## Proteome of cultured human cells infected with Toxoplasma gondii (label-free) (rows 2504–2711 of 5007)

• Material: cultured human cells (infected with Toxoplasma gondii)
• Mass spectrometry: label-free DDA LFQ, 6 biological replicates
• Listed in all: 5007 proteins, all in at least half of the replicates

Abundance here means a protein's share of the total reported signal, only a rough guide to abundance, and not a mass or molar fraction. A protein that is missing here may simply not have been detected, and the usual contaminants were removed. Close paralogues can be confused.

| Rank | Gene name | Name | Matched species | Amount (ppm) | Detected in |
| --- | --- | --- | --- | --- | --- |
| 2504 | RIDA | 2-iminobutanoate/2-iminopropanoate deaminase | Homo sapiens | 33 | 6/6 |
| 2505 | IRF2BP1 | Interferon regulatory factor 2-binding protein 1 | Homo sapiens | 32 | 6/6 |
| 2506 | GUK1 | Guanylate kinase | Homo sapiens | 32 | 6/6 |
| 2507 | NCBP2 | Nuclear cap-binding protein subunit 2 | Homo sapiens | 32 | 6/6 |
| 2508 | RRP7A | Ribosomal RNA-processing protein 7 homolog A | Homo sapiens | 32 | 6/6 |
| 2509 | SPC24 | Kinetochore protein Spc24 | Homo sapiens | 32 | 6/6 |
| 2510 | RNGTT | mRNA-capping enzyme | Homo sapiens | 32 | 6/6 |
| 2511 | DHRS4 | Dehydrogenase/reductase SDR family member 4 | Homo sapiens | 32 | 6/6 |
| 2512 | UFM1 | Ubiquitin-fold modifier 1 | Homo sapiens | 32 | 6/6 |
| 2513 | TGGT1_239820 | D-3-phosphoglycerate dehydrogenase | Toxoplasma gondii | 32 | 6/6 |
| 2514 | ISG20L2 | Interferon-stimulated 20 kDa exonuclease-like 2 | Homo sapiens | 32 | 6/6 |
| 2515 | RPF1 | Ribosome production factor 1 | Homo sapiens | 32 | 6/6 |
| 2516 | REXO2 | Oligoribonuclease, mitochondrial | Homo sapiens | 32 | 6/6 |
| 2517 | CDC123 | Translation initiation factor eIF2 assembly protein | Homo sapiens | 32 | 6/6 |
| 2518 | PBRM1 | Protein polybromo-1 | Homo sapiens | 32 | 6/6 |
| 2519 | CPD | Carboxypeptidase D | Homo sapiens | 32 | 6/6 |
| 2520 | EGR1 | Early growth response protein 1 | Homo sapiens | 32 | 6/6 |
| 2521 | SLC12A2 | Solute carrier family 12 member 2 | Homo sapiens | 32 | 6/6 |
| 2522 | SCRN1 | Secernin-1 | Homo sapiens | 32 | 6/6 |
| 2523 | MRPL42 | Large ribosomal subunit protein mL42 | Homo sapiens | 32 | 6/6 |
| 2524 | ATP5MK | ATP synthase F(0) complex subunit k, mitochondrial | Homo sapiens | 32 | 6/6 |
| 2525 | LRBA | Lipopolysaccharide-responsive and beige-like anchor protein | Homo sapiens | 32 | 6/6 |
| 2526 | COX7A2 | Cytochrome c oxidase subunit 7A2, mitochondrial | Homo sapiens | 32 | 6/6 |
| 2527 | NELFA | Negative elongation factor A | Homo sapiens | 32 | 6/6 |
| 2528 | CSNK1E | Casein kinase I isoform epsilon | Homo sapiens | 32 | 6/6 |
| 2529 | CHD1L | Chromodomain-helicase-DNA-binding protein 1-like | Homo sapiens | 32 | 6/6 |
| 2530 | IWS1 | Protein IWS1 homolog | Homo sapiens | 32 | 6/6 |
| 2531 | RRP8 | Ribosomal RNA-processing protein 8 | Homo sapiens | 32 | 6/6 |
| 2532 | UBL5 | Ubiquitin-like protein 5 | Homo sapiens | 32 | 5/6 |
| 2533 | NUP43 | Nucleoporin Nup43 | Homo sapiens | 32 | 6/6 |
| 2534 | TGGT1_315610 | Uncharacterized protein | Toxoplasma gondii | 32 | 6/6 |
| 2535 | BCKDHA | 2-oxoisovalerate dehydrogenase subunit alpha, mitochondrial | Homo sapiens | 32 | 6/6 |
| 2536 | ARF6 | ADP-ribosylation factor 6 | Homo sapiens | 32 | 6/6 |
| 2537 | MRPS14 | Small ribosomal subunit protein uS14m | Homo sapiens | 32 | 6/6 |
| 2538 | TGGT1_295125 | Rhoptry protein ROP4 | Toxoplasma gondii | 32 | 5/6 |
| 2539 | TXNDC9 | Thioredoxin domain-containing protein 9 | Homo sapiens | 32 | 6/6 |
| 2540 | ATL2 | Atlastin-2 | Homo sapiens | 32 | 6/6 |
| 2541 | DPM1 | Dolichol-phosphate mannosyltransferase subunit 1 | Homo sapiens | 32 | 6/6 |
| 2542 | SWAP70 | Switch-associated protein 70 | Homo sapiens | 31 | 6/6 |
| 2543 | TGGT1_224900 | Putative adenylate kinase | Toxoplasma gondii | 31 | 6/6 |
| 2544 | TGGT1_264080 | Acyl carrier protein | Toxoplasma gondii | 31 | 6/6 |
| 2545 | PMM2 | Phosphomannomutase 2 | Homo sapiens | 31 | 6/6 |
| 2546 | OXSR1 | Serine/threonine-protein kinase OSR1 | Homo sapiens | 31 | 6/6 |
| 2547 | UGP2 | UTP--glucose-1-phosphate uridylyltransferase | Homo sapiens | 31 | 6/6 |
| 2548 | ESYT2 | Extended synaptotagmin-2 | Homo sapiens | 31 | 6/6 |
| 2549 | MAX | Protein max | Homo sapiens | 31 | 6/6 |
| 2550 | WNK1 | Serine/threonine-protein kinase WNK1 | Homo sapiens | 31 | 6/6 |
| 2551 | TLE3 | Transducin-like enhancer protein 3 | Homo sapiens | 31 | 6/6 |
| 2552 | PRPF38B | Pre-mRNA-splicing factor 38B | Homo sapiens | 31 | 6/6 |
| 2553 | IMPA1 | Inositol monophosphatase 1 | Homo sapiens | 31 | 6/6 |
| 2554 | HDAC2 | Histone deacetylase 2 | Homo sapiens | 31 | 6/6 |
| 2555 | YKT6 | Synaptobrevin homolog YKT6 | Homo sapiens | 31 | 6/6 |
| 2556 | TGGT1_220270 | Alveolin domain containing intermediate filament IMC6 | Toxoplasma gondii | 31 | 6/6 |
| 2557 | TGGT1_408820 | NTPase | Toxoplasma gondii | 31 | 6/6 |
| 2558 | HS1BP3 | HCLS1-binding protein 3 | Homo sapiens | 31 | 6/6 |
| 2559 | LGMN | Legumain | Homo sapiens | 31 | 6/6 |
| 2560 | TBC1D15 | TBC1 domain family member 15 | Homo sapiens | 31 | 6/6 |
| 2561 | ECH1 | Delta(3,5)-Delta(2,4)-dienoyl-CoA isomerase, mitochondrial | Homo sapiens | 31 | 6/6 |
| 2562 | STOM | Stomatin | Homo sapiens | 31 | 6/6 |
| 2563 | MORF4L1 | Mortality factor 4-like protein 1 | Homo sapiens | 31 | 6/6 |
| 2564 | CPNE1 | Copine-1 | Homo sapiens | 31 | 6/6 |
| 2565 | SH3GLB2 | Endophilin-B2 | Homo sapiens | 31 | 6/6 |
| 2566 | RBM33 | RNA-binding protein 33 | Homo sapiens | 31 | 6/6 |
| 2567 | SSU72 | RNA polymerase II subunit A C-terminal domain phosphatase SSU72 | Homo sapiens | 31 | 6/6 |
| 2568 | AP1M1 | AP-1 complex subunit mu-1 | Homo sapiens | 31 | 6/6 |
| 2569 | NAA25 | N-alpha-acetyltransferase 25, NatB auxiliary subunit | Homo sapiens | 31 | 6/6 |
| 2570 | NDUFA4 | Cytochrome c oxidase subunit NDUFA4 | Homo sapiens | 31 | 6/6 |
| 2571 | SYF2 | Pre-mRNA-splicing factor SYF2 | Homo sapiens | 31 | 6/6 |
| 2572 | CDH2 | Cadherin-2 | Homo sapiens | 31 | 6/6 |
| 2573 | TOM1 | Target of Myb1 membrane trafficking protein | Homo sapiens | 31 | 6/6 |
| 2574 | ACACA | Acetyl-CoA carboxylase 1 | Homo sapiens | 31 | 6/6 |
| 2575 | TGGT1_207620 | Pyridine nucleotide-disulfide oxidoreductase domain-containing protein | Toxoplasma gondii | 30 | 6/6 |
| 2576 | ARL6IP5 | PRA1 family protein 3 | Homo sapiens | 30 | 6/6 |
| 2577 | ACAD9 | Complex I assembly factor ACAD9, mitochondrial | Homo sapiens | 30 | 6/6 |
| 2578 | CCDC22 | Coiled-coil domain-containing protein 22 | Homo sapiens | 30 | 6/6 |
| 2579 | TRMT61A | tRNA (adenine(58)-N(1))-methyltransferase catalytic subunit TRMT61A | Homo sapiens | 30 | 6/6 |
| 2580 | SHTN1 | Shootin-1 | Homo sapiens | 30 | 6/6 |
| 2581 | FLOT1 | Flotillin-1 | Homo sapiens | 30 | 6/6 |
| 2582 | CHP1 | Calcineurin B homologous protein 1 | Homo sapiens | 30 | 6/6 |
| 2583 | TGGT1_239330 | Ribosomal protein L37 | Toxoplasma gondii | 30 | 6/6 |
| 2584 | ZNF280C | Zinc finger protein 280C | Homo sapiens | 30 | 6/6 |
| 2585 | RPP38 | Ribonuclease P protein subunit p38 | Homo sapiens | 30 | 6/6 |
| 2586 | NDRG3 | Protein NDRG3 | Homo sapiens | 30 | 6/6 |
| 2587 | EXOSC4 | Exosome complex component RRP41 | Homo sapiens | 30 | 6/6 |
| 2588 | TGGT1_287210 | Proteasome subunit alpha type-2 | Toxoplasma gondii | 30 | 6/6 |
| 2589 | YY1 | Transcriptional repressor protein YY1 | Homo sapiens | 30 | 6/6 |
| 2590 | RPE | Ribulose-phosphate 3-epimerase | Homo sapiens | 30 | 6/6 |
| 2591 | TGGT1_217820 | Eukaryotic translation initiation factor 3 subunit M | Toxoplasma gondii | 30 | 6/6 |
| 2592 | STX5 | Syntaxin-5 | Homo sapiens | 30 | 6/6 |
| 2593 | NPC2 | NPC intracellular cholesterol transporter 2 | Homo sapiens | 30 | 6/6 |
| 2594 | QRICH1 | Transcriptional regulator QRICH1 | Homo sapiens | 30 | 6/6 |
| 2595 | ARFGAP1 | ADP-ribosylation factor GTPase-activating protein 1 | Homo sapiens | 30 | 6/6 |
| 2596 | TGGT1_206470 | Dihydrolipoyl dehydrogenase | Toxoplasma gondii | 30 | 6/6 |
| 2597 | ARHGAP17 | Rho GTPase-activating protein 17 | Homo sapiens | 30 | 6/6 |
| 2598 | GNAS | Guanine nucleotide-binding protein G(s) subunit alpha isoforms short | Homo sapiens | 30 | 6/6 |
| 2599 | KLC2 | Kinesin light chain 2 | Homo sapiens | 30 | 6/6 |
| 2600 | MTX2 | Metaxin-2 | Homo sapiens | 30 | 6/6 |
| 2601 | PTBP3 | Polypyrimidine tract-binding protein 3 | Homo sapiens | 30 | 6/6 |
| 2602 | AARSD1 | Alanyl-tRNA editing protein Aarsd1 | Homo sapiens | 30 | 6/6 |
| 2603 | NIPBL | Nipped-B-like protein | Homo sapiens | 30 | 6/6 |
| 2604 | TGGT1_219750 | Putative cytochrome c | Toxoplasma gondii | 30 | 6/6 |
| 2605 | ATP5MF | ATP synthase F(0) complex subunit f, mitochondrial | Homo sapiens | 30 | 6/6 |
| 2606 | HOXB9 | Homeobox protein Hox-B9 | Homo sapiens | 30 | 6/6 |
| 2607 | GOLIM4 | Golgi integral membrane protein 4 | Homo sapiens | 30 | 6/6 |
| 2608 | EPPK1 | Epiplakin | Homo sapiens | 30 | 6/6 |
| 2609 | RPS6KA3 | Ribosomal protein S6 kinase alpha-3 | Homo sapiens | 30 | 6/6 |
| 2610 | TRIM25 | E3 ubiquitin/ISG15 ligase TRIM25 | Homo sapiens | 30 | 6/6 |
| 2611 | PGM2 | Phosphopentomutase | Homo sapiens | 30 | 6/6 |
| 2612 | TPM1 | Tropomyosin 1 | Homo sapiens | 29 | 6/6 |
| 2613 | BACC1 | BPTF-associated chromatin complex component 1 | Homo sapiens | 29 | 6/6 |
| 2614 | TGGT1_300260 | threonine--tRNA ligase | Toxoplasma gondii | 29 | 6/6 |
| 2615 | ITGB1 | Integrin beta-1 | Homo sapiens | 29 | 6/6 |
| 2616 | CD99 | CD99 antigen | Homo sapiens | 29 | 5/6 |
| 2617 | ADISSP | Adipose-secreted signaling protein | Homo sapiens | 29 | 6/6 |
| 2618 | GLG1 | Golgi apparatus protein 1 | Homo sapiens | 29 | 6/6 |
| 2619 | HMOX1 | Heme oxygenase 1 | Homo sapiens | 29 | 6/6 |
| 2620 | CXADR | Coxsackievirus and adenovirus receptor | Homo sapiens | 29 | 6/6 |
| 2621 | APP | Amyloid-beta precursor protein | Homo sapiens | 29 | 6/6 |
| 2622 | TGGT1_271810 | Putative lanp | Toxoplasma gondii | 29 | 6/6 |
| 2623 | TGGT1_236570 | Lysine decarboxylase family protein | Toxoplasma gondii | 29 | 6/6 |
| 2624 | AK3 | GTP:AMP phosphotransferase AK3, mitochondrial | Homo sapiens | 29 | 6/6 |
| 2625 | SEC63 | Translocation protein SEC63 homolog | Homo sapiens | 29 | 6/6 |
| 2626 | TGGT1_258150 | Proteasome subunit alpha type | Toxoplasma gondii | 29 | 6/6 |
| 2627 | WIZ | Protein Wiz | Homo sapiens | 29 | 6/6 |
| 2628 | COPS7A | COP9 signalosome complex subunit 7a | Homo sapiens | 29 | 6/6 |
| 2629 | TRMT1L | tRNA (guanine(27)-N(2))-dimethyltransferase | Homo sapiens | 29 | 6/6 |
| 2630 | PDCD2L | Programmed cell death protein 2-like | Homo sapiens | 29 | 6/6 |
| 2631 | TGGT1_221620 | Tubulin beta chain | Toxoplasma gondii | 29 | 6/6 |
| 2632 | TIPRL | TIP41-like protein | Homo sapiens | 29 | 6/6 |
| 2633 | TFB2M | Dimethyladenosine transferase 2, mitochondrial | Homo sapiens | 29 | 6/6 |
| 2634 | AAGAB | Alpha- and gamma-adaptin-binding protein p34 | Homo sapiens | 29 | 6/6 |
| 2635 | TGGT1_263530 | 20 kDa chaperonin, chloroplastic | Toxoplasma gondii | 29 | 6/6 |
| 2636 | REPS1 | RalBP1-associated Eps domain-containing protein 1 | Homo sapiens | 29 | 6/6 |
| 2637 | TGGT1_272660 | Inhibitor of cysteine protease 2 | Toxoplasma gondii | 29 | 6/6 |
| 2638 | TGGT1_278050 | Putative proteasome subunit alpha type 1 | Toxoplasma gondii | 29 | 6/6 |
| 2639 | SYNJ2BP | Synaptojanin-2-binding protein | Homo sapiens | 29 | 6/6 |
| 2640 | CHCHD1 | Small ribosomal subunit protein mS37 | Homo sapiens | 29 | 6/6 |
| 2641 | USP22 | Ubiquitin carboxyl-terminal hydrolase 22 | Homo sapiens | 29 | 6/6 |
| 2642 | ABHD14B | Putative protein-lysine deacylase ABHD14B | Homo sapiens | 29 | 6/6 |
| 2643 | UGGT1 | UDP-glucose:glycoprotein glucosyltransferase 1 | Homo sapiens | 29 | 6/6 |
| 2644 | TGGT1_219800 | Vacuolar proton pump subunit B | Toxoplasma gondii | 29 | 6/6 |
| 2645 | CRYZ | Quinone oxidoreductase | Homo sapiens | 29 | 6/6 |
| 2646 | FUNDC2 | FUN14 domain-containing protein 2 | Homo sapiens | 29 | 6/6 |
| 2647 | RAB13 | Ras-related protein Rab-13 | Homo sapiens | 29 | 6/6 |
| 2648 | GMFB | Glia maturation factor beta | Homo sapiens | 29 | 6/6 |
| 2649 | SUPV3L1 | ATP-dependent RNA helicase SUPV3L1, mitochondrial | Homo sapiens | 29 | 6/6 |
| 2650 | TFIP11 | Tuftelin-interacting protein 11 | Homo sapiens | 29 | 6/6 |
| 2651 | DIABLO | Diablo IAP-binding mitochondrial protein | Homo sapiens | 29 | 6/6 |
| 2652 | USP9X | Ubiquitin carboxyl-terminal hydrolase 9X | Homo sapiens | 29 | 6/6 |
| 2653 | RPL36AL | Ribosomal protein eL42-like | Homo sapiens | 29 | 6/6 |
| 2654 | LACTB2 | Endoribonuclease LACTB2 | Homo sapiens | 29 | 6/6 |
| 2655 | TKFC | Triokinase/FMN cyclase | Homo sapiens | 29 | 6/6 |
| 2656 | ANKFY1 | Rabankyrin-5 | Homo sapiens | 29 | 6/6 |
| 2657 | DCAF7 | DDB1- and CUL4-associated factor 7 | Homo sapiens | 29 | 6/6 |
| 2658 | TGGT1_313230 | Eukaryotic translation initiation factor 2 subunit 1 | Toxoplasma gondii | 28 | 6/6 |
| 2659 | TGGT1_223140 | tRNA binding domain-containing protein | Toxoplasma gondii | 28 | 6/6 |
| 2660 | PDLIM7 | PDZ and LIM domain protein 7 | Homo sapiens | 28 | 6/6 |
| 2661 | ARL8B | ADP-ribosylation factor-like protein 8B | Homo sapiens | 28 | 6/6 |
| 2662 | EIF4EBP1 | Eukaryotic translation initiation factor 4E-binding protein 1 | Homo sapiens | 28 | 6/6 |
| 2663 | RIOX2 | Ribosomal oxygenase 2 | Homo sapiens | 28 | 6/6 |
| 2664 | POLR2K | DNA-directed RNA polymerases I, II, and III subunit RPABC4 | Homo sapiens | 28 | 6/6 |
| 2665 | ESS2 | Splicing factor ESS-2 homolog | Homo sapiens | 28 | 6/6 |
| 2666 | SF3B4 | Splicing factor 3B subunit 4 | Homo sapiens | 28 | 6/6 |
| 2667 | TMSB15B/TMSB15A | Thymosin beta-15B | Homo sapiens | 28 | 6/6 |
| 2668 | TGGT1_286630 | Redoxin domain-containing protein | Toxoplasma gondii | 28 | 6/6 |
| 2669 | TGGT1_311400 | WD domain, G-beta repeat-containing protein | Toxoplasma gondii | 28 | 6/6 |
| 2670 | ACAA1 | 3-ketoacyl-CoA thiolase, peroxisomal | Homo sapiens | 28 | 6/6 |
| 2671 | LRWD1 | Leucine-rich repeat and WD repeat-containing protein 1 | Homo sapiens | 28 | 6/6 |
| 2672 | HEBP1 | Heme-binding protein 1 | Homo sapiens | 28 | 6/6 |
| 2673 | LSM14A | Protein LSM14 homolog A | Homo sapiens | 28 | 6/6 |
| 2674 | NDUFA9 | NADH dehydrogenase [ubiquinone] 1 alpha subcomplex subunit 9, mitochondrial | Homo sapiens | 28 | 6/6 |
| 2675 | DMAP1 | DNA methyltransferase 1-associated protein 1 | Homo sapiens | 28 | 6/6 |
| 2676 | WDR48 | WD repeat-containing protein 48 | Homo sapiens | 28 | 6/6 |
| 2677 | CHMP2A | Charged multivesicular body protein 2a | Homo sapiens | 28 | 6/6 |
| 2678 | SCOC | Short coiled-coil protein | Homo sapiens | 28 | 6/6 |
| 2679 | RECQL | ATP-dependent DNA helicase Q1 | Homo sapiens | 28 | 6/6 |
| 2680 | GNPNAT1 | Glucosamine 6-phosphate N-acetyltransferase | Homo sapiens | 28 | 6/6 |
| 2681 | NDUFB6 | NADH dehydrogenase [ubiquinone] 1 beta subcomplex subunit 6 | Homo sapiens | 28 | 6/6 |
| 2682 | GYG1 | Glycogenin-1 | Homo sapiens | 28 | 6/6 |
| 2683 | DNASE2 | Deoxyribonuclease-2-alpha | Homo sapiens | 28 | 6/6 |
| 2684 | EXOSC7 | Exosome complex component RRP42 | Homo sapiens | 28 | 6/6 |
| 2685 | DDX41 | Probable ATP-dependent RNA helicase DDX41 | Homo sapiens | 28 | 6/6 |
| 2686 | TGGT1_293180 | glutamate dehydrogenase (NADP(+)) | Toxoplasma gondii | 28 | 6/6 |
| 2687 | WDR55 | WD repeat-containing protein 55 | Homo sapiens | 28 | 6/6 |
| 2688 | CDCA8 | Borealin | Homo sapiens | 28 | 6/6 |
| 2689 | CSTF1 | Cleavage stimulation factor subunit 1 | Homo sapiens | 28 | 6/6 |
| 2690 | TGGT1_231080 | Ribosomal protein RPL38 | Toxoplasma gondii | 28 | 6/6 |
| 2691 | CDK5 | Cyclin-dependent kinase 5 | Homo sapiens | 28 | 6/6 |
| 2692 | STAT3 | Signal transducer and activator of transcription 3 | Homo sapiens | 28 | 6/6 |
| 2693 | COTL1 | Coactosin-like protein | Homo sapiens | 28 | 6/6 |
| 2694 | TGGT1_253820 | Immune mapped protein 2 N-terminal domain-containing protein | Toxoplasma gondii | 28 | 6/6 |
| 2695 | TGGT1_305850 | RNA recognition motif-containing protein | Toxoplasma gondii | 28 | 6/6 |
| 2696 | SERPINB6 | Serpin B6 | Homo sapiens | 28 | 6/6 |
| 2697 | KNOP1 | Lysine-rich nucleolar protein 1 | Homo sapiens | 28 | 6/6 |
| 2698 | CDC42EP1 | Cdc42 effector protein 1 | Homo sapiens | 28 | 6/6 |
| 2699 | NDC1 | Nucleoporin NDC1 | Homo sapiens | 27 | 6/6 |
| 2700 | ISYNA1 | Inositol-3-phosphate synthase 1 | Homo sapiens | 27 | 6/6 |
| 2701 | MRPL57 | Large ribosomal subunit protein mL63 | Homo sapiens | 27 | 6/6 |
| 2702 | ATP6V1H | V-type proton ATPase subunit H | Homo sapiens | 27 | 6/6 |
| 2703 | SFSWAP | Splicing factor, suppressor of white-apricot homolog | Homo sapiens | 27 | 6/6 |
| 2704 | FANCI | Fanconi anemia group I protein | Homo sapiens | 27 | 6/6 |
| 2705 | TIGAR | Fructose-2,6-bisphosphatase TIGAR | Homo sapiens | 27 | 6/6 |
| 2706 | USP15 | Ubiquitin carboxyl-terminal hydrolase 15 | Homo sapiens | 27 | 6/6 |
| 2707 | GINS1 | DNA replication complex GINS protein PSF1 | Homo sapiens | 27 | 6/6 |
| 2708 | CASC3 | Protein CASC3 | Homo sapiens | 27 | 6/6 |
| 2709 | ZNF281 | Zinc finger protein 281 | Homo sapiens | 27 | 6/6 |
| 2710 | NDUFA3 | NADH dehydrogenase [ubiquinone] 1 alpha subcomplex subunit 3 | Homo sapiens | 27 | 6/6 |
| 2711 | POLR1D | DNA-directed RNA polymerases I and III subunit RPAC2 | Homo sapiens | 27 | 6/6 |